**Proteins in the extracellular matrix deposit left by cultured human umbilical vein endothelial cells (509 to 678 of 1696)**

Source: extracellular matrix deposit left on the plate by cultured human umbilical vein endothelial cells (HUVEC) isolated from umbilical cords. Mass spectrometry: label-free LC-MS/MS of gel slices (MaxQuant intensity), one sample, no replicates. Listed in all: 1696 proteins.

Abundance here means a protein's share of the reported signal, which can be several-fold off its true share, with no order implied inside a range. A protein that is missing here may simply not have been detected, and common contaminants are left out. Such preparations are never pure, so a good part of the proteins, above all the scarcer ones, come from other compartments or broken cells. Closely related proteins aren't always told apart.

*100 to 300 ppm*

| Gene | Protein id | Protein |
| --- | --- | --- |
| ADAM9 | Q13443 | Disintegrin and metalloproteinase domain-containing protein 9 |
| AHNAK | Q09666 | Neuroblast differentiation-associated protein AHNAK |
| ARHGDIA | P52565 | Rho GDP-dissociation inhibitor 1 |
| COMT | P21964 | Catechol O-methyltransferase |
| DDX1 | Q92499 | ATP-dependent RNA helicase DDX1 |
| FERMT3 | Q86UX7 | Fermitin family homolog 3 |
| GNA13 | Q14344 | Guanine nucleotide-binding protein subunit alpha-13 |
| IGF2 | P01344 | Insulin-like growth factor 2 |
| KTN1 | Q86UP2 | Kinectin |
| MAGT1 | Q9H0U3 | Dolichyl-diphosphooligosaccharide--protein glycosyltransferase subunit MAGT1 |
| MOGS | Q13724 | Mannosyl-oligosaccharide glucosidase |
| NASP | P49321 | Nuclear autoantigenic sperm protein |
| PNP | P00491 | Purine nucleoside phosphorylase |
| PRRC2C | Q9Y520 | Protein PRRC2C |
| PSMA7 | O14818 | Proteasome subunit alpha type-7 |
| PSMC1 | P62191 | 26S proteasome regulatory subunit 4 |
| RTCB | Q9Y3I0 | RNA-splicing ligase RtcB homolog |
| SPCS3 | P61009 | Signal peptidase complex subunit 3 |
| VPS35 | Q96QK1 | Vacuolar protein sorting-associated protein 35 |
| YWHAH | Q04917 | 14-3-3 protein eta |

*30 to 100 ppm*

| Symbol | Protein id | Protein |
| --- | --- | --- |
| ACOT9 | Q9Y305 | Acyl-coenzyme A thioesterase 9, mitochondrial |
| ACTBL2 | Q562R1 | Beta-actin-like protein 2 |
| ADA | P00813 | Adenosine deaminase |
| ADSS2 | P30520 | Adenylosuccinate synthetase isozyme 2 |
| AKR1A1 | P14550 | Aldo-keto reductase family 1 member A1 |
| AP2M1 | Q96CW1 | AP-2 complex subunit mu |
| ARFIP1 | P53367 | Arfaptin-1 |
| ARG1 | P05089 | Arginase-1 |
| ARPC1A | Q92747 | Actin-related protein 2/3 complex subunit 1A |
| ARPC3 | O15145 | Actin-related protein 2/3 complex subunit 3 |
| ATP5PO | P48047 | ATP synthase peripheral stalk subunit OSCP, mitochondrial |
| B2M | P61769 | Beta-2-microglobulin |
| BMP1 | P13497 | Bone morphogenetic protein 1 |
| BST2 | Q10589 | Bone marrow stromal antigen 2 |
| BZW1 | Q7L1Q6 | eIF5-mimic protein 2 |
| C4BPA | P04003 | C4b-binding protein alpha chain |
| CAD | P27708 | Multifunctional protein CAD |
| CAMP | P49913 | Cathelicidin antimicrobial peptide |
| CAPN1 | P07384 | Calpain-1 catalytic subunit |
| CAPN2 | P17655 | Calpain-2 catalytic subunit |
| CAPZB | P47756 | F-actin-capping protein subunit beta |
| CDH2 | P19022 | Cadherin-2 |
| CFB | P00751 | Complement factor B |
| COL5A1 | P20908 | Collagen alpha-1(V) chain |
| COL5A2 | P05997 | Collagen alpha-2(V) chain |
| COPG1 | Q9Y678 | Coatomer subunit gamma-1 |
| CPA4 | Q9UI42 | Carboxypeptidase A4 |
| CPT1A | P50416 | Carnitine O-palmitoyltransferase 1, liver isoform |
| CTPS1 | P17812 | CTP synthase 1 |
| CTSB | P07858 | Cathepsin B |
| DCTN1 | Q14203 | Dynactin subunit 1 |
| DEFA3/DEFA1 | P59666 | Neutrophil defensin 3 |
| DES | P17661 | Desmin |
| DIS3 | Q9Y2L1 | Exosome complex exonuclease RRP44 |
| DNAJC11 | Q9NVH1 | DnaJ homolog subfamily C member 11 |
| EIF2S3/EIF2S3B | P41091 | Eukaryotic translation initiation factor 2 subunit 3 |
| EIF3A | Q14152 | Eukaryotic translation initiation factor 3 subunit A |
| EIF4A3 | P38919 | Eukaryotic initiation factor 4A-III |
| EMD | P50402 | Emerin |
| EPHB4 | P54760 | Ephrin type-B receptor 4 |
| ERGIC1 | Q969X5 | Endoplasmic reticulum-Golgi intermediate compartment protein 1 |
| ESYT1 | Q9BSJ8 | Extended synaptotagmin-1 |
| FARSA | Q9Y285 | Phenylalanine--tRNA ligase alpha subunit |
| FBLN1 | P23142 | Fibulin-1 |
| FH | P07954 | Fumarate hydratase, mitochondrial |
| FKBP1A | P62942 | Peptidyl-prolyl cis-trans isomerase FKBP1A |
| FLOT2 | Q14254 | Flotillin-2 |
| FLRT2 | O43155 | Leucine-rich repeat transmembrane protein FLRT2 |
| G6PD | P11413 | Glucose-6-phosphate 1-dehydrogenase |
| GALNT2 | Q10471 | Polypeptide N-acetylgalactosaminyltransferase 2 |
| GIPC1 | O14908 | PDZ domain-containing protein GIPC1 |
| GNAQ | P50148 | Guanine nucleotide-binding protein G(q) subunit alpha |
| GNAS | P63092 | Guanine nucleotide-binding protein G(s) subunit alpha isoforms short |
| GPX8 | Q8TED1 | Probable glutathione peroxidase 8 |
| GRHPR | Q9UBQ7 | Glyoxylate reductase/hydroxypyruvate reductase |
| GSN | P06396 | Gelsolin |
| HNRNPD | Q14103 | Heterogeneous nuclear ribonucleoprotein D0 |
| HSPA4 | P34932 | Heat shock 70 kDa protein 4 |
| HSPE1-MOB4 | S4R3N1 | 10 kDa heat shock protein, mitochondrial |
| HTRA1 | Q92743 | Serine protease HTRA1 |
| IGF2BP3 | O00425 | Insulin-like growth factor 2 mRNA-binding protein 3 |
| IGFBP3 | P17936 | Insulin-like growth factor-binding protein 3 |
| INA/NEFM/NEFL | Q16352 | Alpha-internexin |
| INHBA | P08476 | Inhibin beta A chain |
| ITGA3 | P26006 | Integrin alpha-3 |
| ITGB5 | P18084 | Integrin beta-5 |
| KIF5C | O60282 | Kinesin heavy chain isoform 5C |
| KLC1 | Q07866 | Kinesin light chain 1 |
| KRT8 | P05787 | Keratin, type II cytoskeletal 8 |
| LIMS1 | P48059 | LIM and senescent cell antigen-like-containing domain protein 1 |
| MACF1 | H3BPE1 | Microtubule actin crosslinking factor 1 |
| MARS1 | P56192 | Methionine--tRNA ligase, cytoplasmic |
| MBOAT7 | Q96N66 | Membrane-bound acylglycerophosphatidylinositol O-acyltransferase MBOAT7 |
| MCM4 | P33991 | DNA replication licensing factor MCM4 |
| MFAP2 | P55001 | Microfibrillar-associated protein 2 |
| MIF | P14174 | Macrophage migration inhibitory factor |
| MLEC | Q14165 | Malectin |
| MPZL1 | O95297 | Myelin protein zero-like protein 1 |
| NACA | Q13765 | Nascent polypeptide-associated complex subunit alpha |
| NES | P48681 | Nestin |
| NID1 | P14543 | Nidogen-1 |
| NSF | P46459 | Vesicle-fusing ATPase |
| NUCB1 | Q02818 | Nucleobindin-1 |
| NUDC | Q9Y266 | Nuclear migration protein nudC |
| OCIAD2 | Q56VL3 | OCIA domain-containing protein 2 |
| P3H1 | Q32P28 | Prolyl 3-hydroxylase 1 |
| PDLIM7 | Q9NR12 | PDZ and LIM domain protein 7 |
| PLXNB2 | O15031 | Plexin-B2 |
| PON1 | P27169 | Serum paraoxonase/arylesterase 1 |
| PPP2CB | P62714 | Serine/threonine-protein phosphatase 2A catalytic subunit beta isoform |
| PRKAR1A | P10644 | cAMP-dependent protein kinase type I-alpha regulatory subunit |
| PSMC3 | P17980 | 26S proteasome regulatory subunit 6A |
| PSMC4 | P43686 | 26S proteasome regulatory subunit 6B |
| PSMC5 | P62195 | 26S proteasome regulatory subunit 8 |
| PSMD11 | O00231 | 26S proteasome non-ATPase regulatory subunit 11 |
| PSMD13 | Q9UNM6 | 26S proteasome non-ATPase regulatory subunit 13 |
| PSMD2 | Q13200 | 26S proteasome non-ATPase regulatory subunit 2 |
| PSMD7 | P51665 | 26S proteasome non-ATPase regulatory subunit 7 |
| PTBP1 | P26599 | Polypyrimidine tract-binding protein 1 |
| PTMA | P06454 | Prothymosin alpha |
| PYCR1 | P32322 | Pyrroline-5-carboxylate reductase 1, mitochondrial |
| QARS1 | P47897 | Glutamine--tRNA ligase |
| RAB18 | Q9NP72 | Ras-related protein Rab-18 |
| RAB1B | Q9H0U4 | Ras-related protein Rab-1B |
| RAB3D | O95716 | Ras-related protein Rab-3D |
| RAB8A | P61006 | Ras-related protein Rab-8A |
| REEP5 | Q00765 | Receptor expression-enhancing protein 5 |
| RHOB | P62745 | Rho-related GTP-binding protein RhoB |
| RHOC | P08134 | Rho-related GTP-binding protein RhoC |
| RP2 | O75695 | Protein XRP2 |
| RPL13 | P26373 | Large ribosomal subunit protein eL13 |
| RPL23 | P62829 | Large ribosomal subunit protein uL14 |
| RPL27A | P46776 | Large ribosomal subunit protein uL15 |
| RPL35A | P18077 | Large ribosomal subunit protein eL33 |
| RPL5 | P46777 | Large ribosomal subunit protein uL18 |
| RPL7A | P62424 | Large ribosomal subunit protein eL8 |
| RPS17 | P08708 | Small ribosomal subunit protein eS17 |
| RRBP1 | Q9P2E9 | Ribosome-binding protein 1 |
| SAR1A | Q9NR31 | Small COPII coat GTPase SAR1A |
| SCARB2 | Q14108 | Lysosome membrane protein 2 |
| SDHA | P31040 | Succinate dehydrogenase [ubiquinone] flavoprotein subunit, mitochondrial |
| SEC31A | O94979 | Protein transport protein Sec31A |
| SEPTIN11 | Q9NVA2 | Septin-11 |
| SEPTIN9 | Q9UHD8 | Septin-9 |
| SERPINB9 | P50453 | Serpin B9 |
| SF3B2 | Q13435 | Splicing factor 3B subunit 2 |
| SFXN1 | Q9H9B4 | Sideroflexin-1 |
| SNRPD3 | P62318 | Small nuclear ribonucleoprotein Sm D3 |
| SPTAN1 | Q13813 | Spectrin alpha chain, non-erythrocytic 1 |
| SPTLC1 | O15269 | Serine palmitoyltransferase 1 |
| SSR4 | P51571 | Translocon-associated protein subunit delta |
| STX7 | O15400 | Syntaxin-7 |
| SUCLA2 | Q9P2R7 | Succinate--CoA ligase [ADP-forming] subunit beta, mitochondrial |
| SWAP70 | Q9UH65 | Switch-associated protein 70 |
| TGFB1I1 | O43294 | Transforming growth factor beta-1-induced transcript 1 protein |
| TM9SF3 | Q9HD45 | Transmembrane 9 superfamily member 3 |
| TMED5 | Q9Y3A6 | Transmembrane emp24 domain-containing protein 5 |
| TOMM70 | O94826 | Mitochondrial import receptor subunit TOM70 |
| TRAP1 | Q12931 | Heat shock protein 75 kDa, mitochondrial |
| TXN | P10599 | Thioredoxin |
| UAP1 | Q16222 | UDP-N-acetylhexosamine pyrophosphorylase |
| UBE2N/UBE2NL | P61088 | Ubiquitin-conjugating enzyme E2 N |
| UQCRC1 | P31930 | Cytochrome b-c1 complex subunit 1, mitochondrial |
| UQCRFS1/UQCRFS1P1 | P47985 | Cytochrome b-c1 complex subunit Rieske, mitochondrial |
| USO1 | O60763 | General vesicular transport factor p115 |
| USP9X | Q93008 | Ubiquitin carboxyl-terminal hydrolase 9X |
| VAPB | O95292 | Vesicle-associated membrane protein-associated protein B/C |
| VRK1 | Q99986 | Serine/threonine-protein kinase VRK1 |
| WASHC4 | Q2M389 | WASH complex subunit 4 |
| YBX1 | P67809 | Y-box-binding protein 1 |